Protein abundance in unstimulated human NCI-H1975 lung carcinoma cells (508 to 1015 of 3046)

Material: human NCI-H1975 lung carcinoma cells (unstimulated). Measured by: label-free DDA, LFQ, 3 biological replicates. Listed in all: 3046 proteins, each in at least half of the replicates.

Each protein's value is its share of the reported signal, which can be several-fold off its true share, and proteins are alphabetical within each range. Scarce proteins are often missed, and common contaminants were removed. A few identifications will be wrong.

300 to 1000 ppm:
Gene,Accession,Protein name
ACACA,Q13085,Acetyl-CoA carboxylase 1
ADK,P55263,Adenosine kinase
APEX1,P27695,DNA repair nuclease/redox regulator APEX1
CAPN1,P07384,Calpain-1 catalytic subunit
CAV1,Q03135,Caveolin-1
CBR1,P16152,Carbonyl reductase [NADPH] 1
CD44,P16070,CD44 antigen
EIF3D,O15371,Eukaryotic translation initiation factor 3 subunit D
EIF3G,O75821,Eukaryotic translation initiation factor 3 subunit G
FBL,P22087,rRNA 2'-O-methyltransferase fibrillarin
GLRX3,O76003,Glutaredoxin-3
GNB2,P62879,Guanine nucleotide-binding protein G(I)/G(S)/G(T) subunit beta-2
HSD17B4,P51659,Peroxisomal multifunctional enzyme type 2
IARS2,Q9NSE4,"Isoleucine--tRNA ligase, mitochondrial"
INF2,Q27J81,Inverted formin-2
LGALS3,P17931,Galectin-3
NSFL1C,Q9UNZ2,NSFL1 cofactor p47
OGDH,Q02218,2-oxoglutarate dehydrogenase complex component E1
PDHB,P11177,"Pyruvate dehydrogenase E1 component subunit beta, mitochondrial"
PRMT1,Q99873,Protein arginine N-methyltransferase 1
PSMC5,P62195,26S proteasome regulatory subunit 8
PSMC6,P62333,26S proteasome regulatory subunit 10B
RNPEP,Q9H4A4,Aminopeptidase B
RPL23,P62829,Large ribosomal subunit protein uL14
RPS17,P08708,Small ribosomal subunit protein eS17
SEC31A,O94979,Protein transport protein Sec31A
STOM,P27105,Stomatin
TES,Q9UGI8,Testin
TJP1,Q07157,Tight junction protein 1
TRIM25,Q14258,E3 ubiquitin/ISG15 ligase TRIM25
UQCRC1,P31930,"Cytochrome b-c1 complex subunit 1, mitochondrial"
YWHAB,P31946,14-3-3 protein beta/alpha

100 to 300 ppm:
Gene,Protein id,Name
AAAS,Q9NRG9,Aladin
ABCE1,P61221,ATP-binding cassette sub-family E member 1
ABCF1,Q8NE71,ATP-binding cassette sub-family F member 1
ABCF2,Q9UG63,ATP-binding cassette sub-family F member 2
ACAA2,P42765,"3-ketoacyl-CoA thiolase, mitochondrial"
ACAD9,Q9H845,"Complex I assembly factor ACAD9, mitochondrial"
ACOT7,O00154,Cytosolic acyl coenzyme A thioester hydrolase
ACOT9,Q9Y305,"Acyl-coenzyme A thioesterase 9, mitochondrial"
ACSL1,P33121,Long-chain-fatty-acid--CoA ligase 1
ACSL3,O95573,Fatty acid CoA ligase Acsl3
ACSS2,Q9NR19,"Acetyl-coenzyme A synthetase, cytoplasmic"
ACTL6A,O96019,Actin-like protein 6A
ACTR1A,P61163,Alpha-centractin
ADH5,P11766,Alcohol dehydrogenase class-3
ADSL,P30566,Adenylosuccinate lyase
ADSS2,P30520,Adenylosuccinate synthetase isozyme 2
AGK,Q53H12,"Acylglycerol kinase, mitochondrial"
AGPS,O00116,"Alkyldihydroxyacetonephosphate synthase, peroxisomal"
AHCYL1,O43865,S-adenosylhomocysteine hydrolase-like protein 1
AIMP1,Q12904,Aminoacyl tRNA synthase complex-interacting multifunctional protein 1
AK1,P00568,Adenylate kinase isoenzyme 1
ALDH3A2,P51648,Aldehyde dehydrogenase family 3 member A2
ALDH7A1,P49419,Alpha-aminoadipic semialdehyde dehydrogenase
ANP32B,Q92688,Acidic leucine-rich nuclear phosphoprotein 32 family member B
ANPEP,P15144,Aminopeptidase N
ANXA4,P09525,Annexin A4
AP1B1,Q10567,AP-1 complex subunit beta-1
AP2A1,O95782,AP-2 complex subunit alpha-1
AP3B1,O00203,AP-3 complex subunit beta-1
AP3D1,O14617,AP-3 complex subunit delta-1
APEH,P13798,Acylamino-acid-releasing enzyme
APMAP,Q9HDC9,Adipocyte plasma membrane-associated protein
ARF5,P84085,ADP-ribosylation factor 5
ARHGAP1,Q07960,Rho GTPase-activating protein 1
ARL6IP5,O75915,PRA1 family protein 3
ARL8B,Q9NVJ2,ADP-ribosylation factor-like protein 8B
ARPC1B,O15143,Actin-related protein 2/3 complex subunit 1B
ARPC4,P59998,Actin-related protein 2/3 complex subunit 4
ASPH,Q12797,Aspartyl/asparaginyl beta-hydroxylase
ASS1,P00966,Argininosuccinate synthase
ATAD3A,Q9NVI7,ATPase family AAA domain-containing protein 3A
ATL3,Q6DD88,Atlastin-3
ATP5F1C,P36542,"ATP synthase F(1) complex subunit gamma, mitochondrial"
ATP5PO,P48047,"ATP synthase peripheral stalk subunit OSCP, mitochondrial"
BAG6,P46379,Large proline-rich protein BAG6
BCAM,P50895,Basal cell adhesion molecule
BCAP31,P51572,B-cell receptor-associated protein 31
BCLAF1,Q9NYF8,Bcl-2-associated transcription factor 1
BLVRA,P53004,Biliverdin reductase A
BLVRB,P30043,Flavin reductase (NADPH)
BOLA2,Q9H3K6,BolA-like protein 2
BPNT1,O95861,"3'(2'),5'-bisphosphate nucleotidase 1"
BRIX1,Q8TDN6,Ribosome biogenesis protein BRX1 homolog
BSG,P35613,Basigin
BTF3,P20290,Transcription factor BTF3
BUB3,O43684,Mitotic checkpoint protein BUB3
BZW1,Q7L1Q6,eIF5-mimic protein 2
CAB39,Q9Y376,Calcium-binding protein 39
CALB2,P22676,Calretinin
CAPRIN1,Q14444,Caprin-1
CAPZA1,P52907,F-actin-capping protein subunit alpha-1
CAPZB,P47756,F-actin-capping protein subunit beta
CARS1,P49589,"Cysteine--tRNA ligase, cytoplasmic"
CAST,P20810,Calpastatin
CAT,P04040,Catalase
CBX5,P45973,Chromobox protein homolog 5
CCAR2,Q8N163,Cell cycle and apoptosis regulator protein 2
CCDC47,Q96A33,PAT complex subunit CCDC47
CD63,P08962,CD63 antigen
CDC42,P60953,Cell division control protein 42 homolog
CDH1,P12830,Cadherin-1
CDH3,P22223,Cadherin-3
CDK1,P06493,Cyclin-dependent kinase 1
CHD4,Q14839,Chromodomain-helicase-DNA-binding protein 4
CHORDC1,Q9UHD1,Cysteine and histidine-rich domain-containing protein 1
CKAP4,Q07065,Cytoskeleton-associated protein 4
CKB,P12277,Creatine kinase B-type
CLIC4,Q9Y696,Chloride intracellular channel protein 4
CLUH,O75153,Clustered mitochondria protein homolog
CNN2,Q99439,Calponin-2
CNN3,Q15417,Calponin-3
CNP,P09543,"2',3'-cyclic-nucleotide 3'-phosphodiesterase"
COASY,Q13057,Bifunctional coenzyme A synthase
COLGALT1,Q8NBJ5,Procollagen galactosyltransferase 1
COMT,P21964,Catechol O-methyltransferase
COPS2,P61201,COP9 signalosome complex subunit 2
COX4I1,P13073,"Cytochrome c oxidase subunit 4 isoform 1, mitochondrial"
CPNE1,Q99829,Copine-1
CSDE1,O75534,Cold shock domain-containing protein E1
CSNK2A1/CSNK2A3,P68400,Casein kinase II subunit alpha
CSRP1,P21291,Cysteine and glycine-rich protein 1
CSTB,P04080,Cystatin-B
CTNND1,O60716,Catenin delta-1
CTSB,P07858,Cathepsin B
CUL1,Q13616,Cullin-1
CUL4B,Q13620,Cullin-4B
CYB5A,P00167,Cytochrome b5
CYB5B,O43169,Cytochrome b5 type B
CYFIP1,Q7L576,Cytoplasmic FMR1-interacting protein 1
DBN1,Q16643,Drebrin
DBNL,Q9UJU6,Drebrin-like protein
DCTN1,Q14203,Dynactin subunit 1
DCTN2,Q13561,Dynactin subunit 2
DDT/DDTL,P30046,D-dopachrome decarboxylase
DDX19A,Q9NUU7,ATP-dependent RNA helicase DDX19A
DDX24,Q9GZR7,ATP-dependent RNA helicase DDX24
DDX6,P26196,Probable ATP-dependent RNA helicase DDX6
DECR1,Q16698,"2,4-dienoyl-CoA reductase [(3E)-enoyl-CoA-producing], mitochondrial"
DEK,P35659,Protein DEK
DHCR24,Q15392,Delta(24)-sterol reductase
DHX30,Q7L2E3,ATP-dependent RNA helicase DHX30
DIAPH1,O60610,Protein diaphanous homolog 1
DKC1,O60832,H/ACA ribonucleoprotein complex subunit DKC1
DLAT,P10515,"Dihydrolipoyllysine-residue acetyltransferase component of pyruvate dehydrogenase complex, mitochondrial"
DLST,P36957,"Dihydrolipoyllysine-residue succinyltransferase component of 2-oxoglutarate dehydrogenase complex, mitochondrial"
DNAJA1,P31689,DnaJ homolog subfamily A member 1
DNAJB1,P25685,DnaJ homolog subfamily B member 1
DNM1L,O00429,Dynamin-1-like protein
DNMT1,P26358,DNA (cytosine-5)-methyltransferase 1
DPP9,Q86TI2,Dipeptidyl peptidase 9
DSTN,P60981,Destrin
DYNC1I2,Q13409,Cytoplasmic dynein 1 intermediate chain 2
DYNC1LI1,Q9Y6G9,Cytoplasmic dynein 1 light intermediate chain 1
EBNA1BP2,Q99848,Probable rRNA-processing protein EBP2
EBP,Q15125,"3-beta-hydroxysteroid-Delta(8),Delta(7)-isomerase"
ECHS1,P30084,"Enoyl-CoA hydratase, mitochondrial"
EDC4,Q6P2E9,Enhancer of mRNA-decapping protein 4
EHD1,Q9H4M9,EH domain-containing protein 1
EHD2,Q9NZN4,EH domain-containing protein 2
EIF2A,Q9BY44,Eukaryotic translation initiation factor 2A
EIF2AK2,P19525,"Interferon-induced, double-stranded RNA-activated protein kinase"
EIF2S2,P20042,Eukaryotic translation initiation factor 2 subunit 2
EIF3E,P60228,Eukaryotic translation initiation factor 3 subunit E
EIF3F,O00303,Eukaryotic translation initiation factor 3 subunit F
EIF3H,O15372,Eukaryotic translation initiation factor 3 subunit H
EIF3M,Q7L2H7,Eukaryotic translation initiation factor 3 subunit M
EIF4G2,P78344,Eukaryotic translation initiation factor 4 gamma 2
EIF4H,Q15056,Eukaryotic translation initiation factor 4H
EIF5,P55010,Eukaryotic translation initiation factor 5
ELAVL1,Q15717,ELAV-like protein 1
ELOC,Q15369,Elongin-C
EMD,P50402,Emerin
EML4,Q9HC35,Echinoderm microtubule-associated protein-like 4
ENAH,Q8N8S7,Protein enabled homolog
EPHX1,P07099,Epoxide hydrolase 1
EPPK1,P58107,Epiplakin
ERO1A,Q96HE7,ERO1-like protein alpha
ERP29,P30040,Endoplasmic reticulum resident protein 29
ESYT2,A0FGR8,Extended synaptotagmin-2
ETF1,P62495,Eukaryotic peptide chain release factor subunit 1
ETFB,P38117,Electron transfer flavoprotein subunit beta
FAM120A,Q9NZB2,Constitutive coactivator of PPAR-gamma-like protein 1
FARSA,Q9Y285,Phenylalanine--tRNA ligase alpha subunit
FARSB,Q9NSD9,Phenylalanine--tRNA ligase beta subunit
FDFT1,P37268,Squalene synthase
FEN1,P39748,Flap endonuclease 1
FHOD1,Q9Y613,FH1/FH2 domain-containing protein 1
FKBP1A,P62942,Peptidyl-prolyl cis-trans isomerase FKBP1A
FKBP3,Q00688,Peptidyl-prolyl cis-trans isomerase FKBP3
FLII,Q13045,Protein flightless-1 homolog
FLOT1,O75955,Flotillin-1
FTSJ3,Q8IY81,pre-rRNA 2'-O-ribose RNA methyltransferase FTSJ3
FUBP1,Q96AE4,Far upstream element-binding protein 1
FUBP3,Q96I24,Far upstream element-binding protein 3
FXR1,P51114,RNA-binding protein FXR1
G3BP1,Q13283,Ras GTPase-activating protein-binding protein 1
G3BP2,Q9UN86,Ras GTPase-activating protein-binding protein 2
GBE1,Q04446,"1,4-alpha-glucan-branching enzyme"
GDI1,P31150,Rab GDP dissociation inhibitor alpha
GET3,O43681,ATPase GET3
GFM1,Q96RP9,"Elongation factor G, mitochondrial"
GLO1,Q04760,Lactoylglutathione lyase
GLOD4,Q9HC38,Glyoxalase domain-containing protein 4
GNPDA1,P46926,Glucosamine-6-phosphate deaminase 1
GPD2,P43304,"Glycerol-3-phosphate dehydrogenase, mitochondrial"
GRHPR,Q9UBQ7,Glyoxylate reductase/hydroxypyruvate reductase
GSR,P00390,"Glutathione reductase, mitochondrial"
GSS,P48637,Glutathione synthetase
GSTK1,Q9Y2Q3,Glutathione S-transferase kappa 1
GSTO1,P78417,Glutathione S-transferase omega-1
GTPBP4,Q9BZE4,GTP-binding protein 4
H2AZ2/H2AZ1,Q71UI9,Histone H2A.V
HADH,Q16836,"Hydroxyacyl-coenzyme A dehydrogenase, mitochondrial"
HARS1,P12081,"Histidine--tRNA ligase, cytoplasmic"
HCFC1,P51610,Host cell factor 1
HDAC1,Q13547,Histone deacetylase 1
HIBADH,P31937,"3-hydroxyisobutyrate dehydrogenase, mitochondrial"
HINT1,P49773,Adenosine 5'-monophosphoramidase HINT1
HK2,P52789,Hexokinase-2
HLA-A,P04439,"HLA class I histocompatibility antigen, A alpha chain"
HM13,Q8TCT9,Signal peptide peptidase
HMGB2,P26583,High mobility group protein B2
HMGB3,O15347,High mobility group protein B3
HNRNPAB,Q99729,Heterogeneous nuclear ribonucleoprotein A/B
HNRNPDL,O14979,Heterogeneous nuclear ribonucleoprotein D-like
HNRNPH3,P31942,Heterogeneous nuclear ribonucleoprotein H3
HNRNPR,O43390,Heterogeneous nuclear ribonucleoprotein R
HNRNPUL2,Q1KMD3,Heterogeneous nuclear ribonucleoprotein U-like protein 2
HP1BP3,Q5SSJ5,Heterochromatin protein 1-binding protein 3
HPCAL1/HPCA/NCALD,P37235,Hippocalcin-like protein 1
HPRT1,P00492,Hypoxanthine-guanine phosphoribosyltransferase
HSD17B12,Q53GQ0,Very-long-chain 3-oxoacyl-CoA reductase
IDE,P14735,Insulin-degrading enzyme
IDH2,P48735,"Isocitrate dehydrogenase [NADP], mitochondrial"
IDH3A,P50213,"Isocitrate dehydrogenase [NAD] subunit alpha, mitochondrial"
IGF2BP3,O00425,Insulin-like growth factor 2 mRNA-binding protein 3
IPO4,Q8TEX9,Importin-4
IPO7,O95373,Importin-7
IPO9,Q96P70,Importin-9
ITGA2,P17301,Integrin alpha-2
ITGA3,P26006,Integrin alpha-3
IVD,P26440,"Isovaleryl-CoA dehydrogenase, mitochondrial"
KHDRBS1,Q07666,"KH domain-containing, RNA-binding, signal transduction-associated protein 1"
KPNA2,P52292,Importin subunit alpha-1
LAMP2,P13473,Lysosome-associated membrane glycoprotein 2
LAP3,P28838,Cytosol aminopeptidase
LGALS3BP,Q08380,Galectin-3-binding protein
LMAN1,P49257,Protein ERGIC-53
LPCAT1,Q8NF37,Lysophosphatidylcholine acyltransferase 1
LRRC47,Q8N1G4,Leucine-rich repeat-containing protein 47
LUC7L2,Q9Y383,Putative RNA-binding protein Luc7-like 2
MACROH2A1,O75367,Core histone macro-H2A.1
MAGED2,Q9UNF1,Melanoma-associated antigen D2
MAPK1,P28482,Mitogen-activated protein kinase 1
MAPRE1,Q15691,Microtubule-associated protein RP/EB family member 1
MARS1,P56192,"Methionine--tRNA ligase, cytoplasmic"
MAT2A,P31153,S-adenosylmethionine synthase isoform type-2
MAVS,Q7Z434,Mitochondrial antiviral-signaling protein
MCCC2,Q9HCC0,"Methylcrotonoyl-CoA carboxylase beta chain, mitochondrial"
MEMO1,Q9Y316,Protein MEMO1
MPRIP,Q6WCQ1,Myosin phosphatase Rho-interacting protein
MRTO4,Q9UKD2,mRNA turnover protein 4 homolog
MVD,P53602,Diphosphomevalonate decarboxylase
MYDGF,Q969H8,Myeloid-derived growth factor
MYG1,Q9HB07,MYG1 exonuclease
MYH14,Q7Z406,Myosin-14
MYO1B,O43795,Unconventional myosin-Ib
MYO6,Q9UM54,Unconventional myosin-VI
NAA15,Q9BXJ9,"N-alpha-acetyltransferase 15, NatA auxiliary subunit"
NAGK,Q9UJ70,N-acetyl-D-glucosamine kinase
NANS,Q9NR45,N-acetylneuraminate-9-phosphate synthase
NAP1L4,Q99733,Nucleosome assembly protein 1-like 4
NARS1,O43776,"Asparagine--tRNA ligase, cytoplasmic"
NASP,P49321,Nuclear autoantigenic sperm protein
NCAPD2,Q15021,Condensin complex subunit 1
NCEH1,Q6PIU2,Neutral cholesterol ester hydrolase 1
NDUFS1,P28331,"NADH-ubiquinone oxidoreductase 75 kDa subunit, mitochondrial"
NDUFS2,O75306,"NADH dehydrogenase [ubiquinone] iron-sulfur protein 2, mitochondrial"
NHERF1,O14745,Na(+)/H(+) exchange regulatory cofactor NHE-RF1
NIPSNAP1,Q9BPW8,Protein NipSnap homolog 1
NMT1,P30419,Glycylpeptide N-tetradecanoyltransferase 1
NOLC1,Q14978,Nucleolar and coiled-body phosphoprotein 1
NOMO1,Q15155,BOS complex subunit NOMO1
NOP2,P46087,28S rRNA (cytosine(4447)-C(5))-methyltransferase
NOP56,O00567,Nucleolar protein 56
NOP58,Q9Y2X3,Nucleolar protein 58
NSDHL,Q15738,"Sterol-4-alpha-carboxylate 3-dehydrogenase, decarboxylating"
NSF,P46459,Vesicle-fusing ATPase
NSUN2,Q08J23,RNA cytosine C(5)-methyltransferase NSUN2
NT5C2,P49902,Cytosolic purine 5'-nucleotidase
NT5E,P21589,5'-nucleotidase
NUCKS1,Q9H1E3,Nuclear ubiquitous casein and cyclin-dependent kinase substrate 1
NUDT5,Q9UKK9,ADP-sugar pyrophosphatase
NUMA1,Q14980,Nuclear mitotic apparatus protein 1
NUP155,O75694,Nuclear pore complex protein Nup155
NUP205,Q92621,Nuclear pore complex protein Nup205
NUP93,Q8N1F7,Nuclear pore complex protein Nup93
NUTF2,P61970,Nuclear transport factor 2
OLA1,Q9NTK5,Obg-like ATPase 1
OPA1,O60313,"Dynamin-like GTPase OPA1, mitochondrial"
OTUB1,Q96FW1,Ubiquitin thioesterase OTUB1
OXSR1,O95747,Serine/threonine-protein kinase OSR1
PABPC4,Q13310,Polyadenylate-binding protein 4
PACSIN2,Q9UNF0,Protein kinase C and casein kinase substrate in neurons protein 2
PAFAH1B1,P43034,Platelet-activating factor acetylhydrolase IB subunit beta
PALLD,Q8WX93,Palladin
PAPSS2,O95340,Bifunctional 3'-phosphoadenosine 5'-phosphosulfate synthase 2
PDAP1,Q13442,28 kDa heat- and acid-stable phosphoprotein
PDCD11,Q14690,Protein RRP5 homolog
PDCD6,O75340,Programmed cell death protein 6
PDHA1,P08559,"Pyruvate dehydrogenase E1 component subunit alpha, somatic form, mitochondrial"
PDLIM5,Q96HC4,PDZ and LIM domain protein 5
PDLIM7,Q9NR12,PDZ and LIM domain protein 7
PDXK,O00764,Pyridoxal kinase
PEBP1,P30086,Phosphatidylethanolamine-binding protein 1
PEG10,Q86TG7,Retrotransposon-derived protein PEG10
PES1,O00541,Pescadillo homolog
PFKL,P17858,"ATP-dependent 6-phosphofructokinase, liver type"
PFKM,P08237,"ATP-dependent 6-phosphofructokinase, muscle type"
PGLS,O95336,6-phosphogluconolactonase
PGM2,Q96G03,Phosphopentomutase
PGM2L1,Q6PCE3,"Glucose 1,6-bisphosphate synthase"
PHGDH,O43175,D-3-phosphoglycerate dehydrogenase
PIP4K2C,Q8TBX8,Phosphatidylinositol 5-phosphate 4-kinase type-2 gamma
PITPNB,P48739,Phosphatidylinositol transfer protein beta isoform
PITRM1,Q5JRX3,"Presequence protease, mitochondrial"
PLOD3,O60568,Multifunctional procollagen lysine hydroxylase and glycosyltransferase LH3
PLS1,Q14651,Plastin-1
PMPCA,Q10713,Mitochondrial-processing peptidase subunit alpha
PON2,Q15165,Serum paraoxonase/arylesterase 2
POP1,Q99575,Ribonucleases P/MRP protein subunit POP1
PPM1G,O15355,Protein phosphatase 1G
PPP1CA,P62136,Serine/threonine-protein phosphatase PP1-alpha catalytic subunit
PPP2CB,P62714,Serine/threonine-protein phosphatase 2A catalytic subunit beta isoform
PRKAR1A,P10644,cAMP-dependent protein kinase type I-alpha regulatory subunit
PRKAR2A,P13861,cAMP-dependent protein kinase type II-alpha regulatory subunit
PRMT5,O14744,Protein arginine N-methyltransferase 5
PRPF40A,O75400,Pre-mRNA-processing factor 40 homolog A
PRPF6,O94906,Pre-mRNA-processing factor 6
PRPS2,P11908,Ribose-phosphate pyrophosphokinase 2
PSMA2,P25787,Proteasome subunit alpha type-2
PSMA4,P25789,Proteasome subunit alpha type-4
PSMB3,P49720,Proteasome subunit beta type-3
PSMB4,P28070,Proteasome subunit beta type-4
PSMB5,P28074,Proteasome subunit beta type-5
PSMB6,P28072,Proteasome subunit beta type-6
PSMB7,Q99436,Proteasome subunit beta type-7
PSMD12,O00232,26S proteasome non-ATPase regulatory subunit 12
PSMD13,Q9UNM6,26S proteasome non-ATPase regulatory subunit 13
PSMD14,O00487,26S proteasome non-ATPase regulatory subunit 14
PSMD4,P55036,26S proteasome non-ATPase regulatory subunit 4
PSMD5,Q16401,26S proteasome non-ATPase regulatory subunit 5
PSMD6,Q15008,26S proteasome non-ATPase regulatory subunit 6
PSMD7,P51665,26S proteasome non-ATPase regulatory subunit 7
PSME1,Q06323,Proteasome activator complex subunit 1
PSPC1,Q8WXF1,Paraspeckle component 1
PTGES3,Q15185,Prostaglandin E synthase 3
PTGR1,Q14914,Prostaglandin reductase 1
PUF60,Q9UHX1,Poly(U)-binding-splicing factor PUF60
RAB10,P61026,Ras-related protein Rab-10
RAB14,P61106,Ras-related protein Rab-14
RAB1A,P62820,Ras-related protein Rab-1A
RAB2A,P61019,Ras-related protein Rab-2A
RAB6A,P20340,Ras-related protein Rab-6A
RAC1,P63000,Ras-related C3 botulinum toxin substrate 1
RALB,P11234,Ras-related protein Ral-B
RANBP1,P43487,Ran-specific GTPase-activating protein
RANBP2,P49792,E3 SUMO-protein ligase RanBP2
RANGAP1,P46060,Ran GTPase-activating protein 1
RAP1B/RAP1BL,P61224,Ras-related protein Rap-1b
RBBP4,Q09028,Histone-binding protein RBBP4
RBM14,Q96PK6,RNA-binding protein 14
RBM25,P49756,RNA-binding protein 25
RBM39,Q14498,RNA-binding protein 39
RBM8A,Q9Y5S9,RNA-binding protein 8A
RCC1,P18754,Regulator of chromosome condensation
RCC2,Q9P258,Protein RCC2
RDH11,Q8TC12,Retinol dehydrogenase 11
RDX,P35241,Radixin
RECQL,P46063,ATP-dependent DNA helicase Q1
RHOA,P61586,Transforming protein RhoA
RNF213,Q63HN8,E3 ubiquitin-protein ligase RNF213
RNH1,P13489,Ribonuclease inhibitor
RNPS1,Q15287,RNA-binding protein with serine-rich domain 1
RPA1,P27694,Replication protein A 70 kDa DNA-binding subunit
RPL22,P35268,Large ribosomal subunit protein eL22
RPL29,P47914,Large ribosomal subunit protein eL29
RPL30,P62888,Large ribosomal subunit protein eL30
RPL34,P49207,Large ribosomal subunit protein eL34
RPL35,P42766,Large ribosomal subunit protein uL29
RPL35A,P18077,Large ribosomal subunit protein eL33
RPL36,Q9Y3U8,Large ribosomal subunit protein eL36
RPL37A,P61513,Large ribosomal subunit protein eL43
RPLP2,P05387,Large ribosomal subunit protein P2
RPS10,P46783,Small ribosomal subunit protein eS10
RPS12,P25398,Small ribosomal subunit protein eS12
RPS19,P39019,Small ribosomal subunit protein eS19
RPS21,P63220,Small ribosomal subunit protein eS21
RPS26/RPS26P11,P62854,Small ribosomal subunit protein eS26
RPS27,P42677,Small ribosomal subunit protein eS27
RPS28,P62857,Small ribosomal subunit protein eS28
RRP12,Q5JTH9,RRP12-like protein
S100A10,P60903,Protein S100-A10
SAFB,Q15424,Scaffold attachment factor B1
SAR1A,Q9NR31,Small COPII coat GTPase SAR1A
SBDS,Q9Y3A5,Ribosome maturation protein SBDS
SCRN1,Q12765,Secernin-1
SEC13,P55735,Protein SEC13 homolog
SEC23A,Q15436,Protein transport protein Sec23A
SEC23B,Q15437,Protein transport protein Sec23B
SEC24C,P53992,Protein transport protein Sec24C
SEPTIN11,Q9NVA2,Septin-11
SERPINB1,P30740,Leukocyte elastase inhibitor
SERPINB6,P35237,Serpin B6
SF3A1,Q15459,Splicing factor 3A subunit 1
SF3A3,Q12874,Splicing factor 3A subunit 3
SFXN1,Q9H9B4,Sideroflexin-1
SGPL1,O95470,Sphingosine-1-phosphate lyase 1
SH3KBP1,Q96B97,SH3 domain-containing kinase-binding protein 1
SLC25A1,P53007,"Tricarboxylate transport protein, mitochondrial"
SLC25A11,Q02978,Mitochondrial 2-oxoglutarate/malate carrier protein
SLC25A24,Q6NUK1,Mitochondrial adenyl nucleotide antiporter SLC25A24
SLK,Q9H2G2,STE20-like serine/threonine-protein kinase
SMARCA5,O60264,SWI/SNF-related matrix-associated actin-dependent regulator of chromatin subfamily A member 5
SMC1A,Q14683,Structural maintenance of chromosomes protein 1A
SMC2,O95347,Structural maintenance of chromosomes protein 2
SMC3,Q9UQE7,Structural maintenance of chromosomes protein 3
SMC4,Q9NTJ3,Structural maintenance of chromosomes protein 4
SMS,P52788,Spermine synthase
SNRPD1,P62314,Small nuclear ribonucleoprotein Sm D1
SNRPD3,P62318,Small nuclear ribonucleoprotein Sm D3
SNW1,Q13573,SNW domain-containing protein 1
SNX2,O60749,Sorting nexin-2
SOD1,P00441,Superoxide dismutase [Cu-Zn]
SORD,Q00796,Sorbitol dehydrogenase
SPAG9,O60271,C-Jun-amino-terminal kinase-interacting protein 4
SPATS2L,Q9NUQ6,SPATS2-like protein
SPTB,P11277,"Spectrin beta chain, erythrocytic"
SRM,P19623,Spermidine synthase
SRP54,P61011,Signal recognition particle subunit SRP54
SRRT,Q9BXP5,Serrate RNA effector molecule homolog
SRSF3,P84103,Serine/arginine-rich splicing factor 3
SSB,P05455,Lupus La protein
SSR4,P51571,Translocon-associated protein subunit delta
SSRP1,Q08945,FACT complex subunit SSRP1
STAT3,P40763,Signal transducer and activator of transcription 3
STAU1,O95793,Double-stranded RNA-binding protein Staufen homolog 1
STOML2,Q9UJZ1,"Stomatin-like protein 2, mitochondrial"
STRAP,Q9Y3F4,Serine-threonine kinase receptor-associated protein
SUCLG1,P53597,"Succinate--CoA ligase [ADP/GDP-forming] subunit alpha, mitochondrial"
SUCLG2,Q96I99,"Succinate--CoA ligase [GDP-forming] subunit beta, mitochondrial"
SUMO2,P61956,Small ubiquitin-related modifier 2
TARDBP,Q13148,TAR DNA-binding protein 43
TBL2,Q9Y4P3,Transducin beta-like protein 2
TCOF1,Q13428,Treacle protein
TECR,Q9NZ01,Very-long-chain enoyl-CoA reductase
TFG,Q92734,Protein TFG
TGM2,P21980,Protein-glutamine gamma-glutamyltransferase 2
THOP1,P52888,Thimet oligopeptidase
THRAP3,Q9Y2W1,Thyroid hormone receptor-associated protein 3
TIMM44,O43615,Mitochondrial import inner membrane translocase subunit TIM44
TMED10,P49755,Transmembrane emp24 domain-containing protein 10
TMPO,P42166,"Lamina-associated polypeptide 2, isoform alpha"
TMX1,Q9H3N1,Thioredoxin-related transmembrane protein 1
TNKS1BP1,Q9C0C2,182 kDa tankyrase-1-binding protein
TNPO1,Q92973,Transportin-1
TOMM40,O96008,Mitochondrial import receptor subunit TOM40 homolog
TOMM70,O94826,Mitochondrial import receptor subunit TOM70
TOP2B,Q02880,DNA topoisomerase 2-beta
TPM3,P06753,Tropomyosin alpha-3 chain
TRA2B,P62995,Transformer-2 protein homolog beta
TRIP6,Q15654,Thyroid receptor-interacting protein 6
TSFM,P43897,"Elongation factor Ts, mitochondrial"
TSN,Q15631,Translin
TST,Q16762,Thiosulfate sulfurtransferase
TUBB2A/TUBB2B,Q13885,Tubulin beta-2A chain
TUBB6,Q9BUF5,Tubulin beta-6 chain
TWF1,Q12792,Twinfilin-1
TWF2,Q6IBS0,Twinfilin-2
TXNDC5,Q8NBS9,Thioredoxin domain-containing protein 5
TXNL1,O43396,Thioredoxin-like protein 1
U2AF2,P26368,Splicing factor U2AF 65 kDa subunit
UBA2,Q9UBT2,SUMO-activating enzyme subunit 2
UBA6,A0AVT1,Ubiquitin-like modifier-activating enzyme 6
UBAP2L,Q14157,Ubiquitin-associated protein 2-like
UBE2L3,P68036,Ubiquitin-conjugating enzyme E2 L3
UBE2N/UBE2NL,P61088,Ubiquitin-conjugating enzyme E2 N
UBE2V1,Q13404,Ubiquitin-conjugating enzyme E2 variant 1
UBR4,Q5T4S7,E3 ubiquitin-protein ligase UBR4
UGGT1,Q9NYU2,UDP-glucose:glycoprotein glucosyltransferase 1
UMPS,P11172,Uridine 5'-monophosphate synthase
UPP1,Q16831,Uridine phosphorylase 1
USO1,O60763,General vesicular transport factor p115
USP14,P54578,Ubiquitin carboxyl-terminal hydrolase 14
USP5,P45974,Ubiquitin carboxyl-terminal hydrolase 5
USP7,Q93009,Ubiquitin carboxyl-terminal hydrolase 7
USP9X,Q93008,Ubiquitin carboxyl-terminal hydrolase 9X
VAPB,O95292,Vesicle-associated membrane protein-associated protein B/C
VDAC3,Q9Y277,Non-selective voltage-gated ion channel VDAC3
VPS26A,O75436,Vacuolar protein sorting-associated protein 26A
VPS29,Q9UBQ0,Vacuolar protein sorting-associated protein 29
XRN2,Q9H0D6,5'-3' exoribonuclease 2
YKT6,O15498,Synaptobrevin homolog YKT6
ZC3HAV1,Q7Z2W4,Zinc finger CCCH-type antiviral protein 1
ZNF185,O15231,Zinc finger protein 185
ZYX,Q15942,Zyxin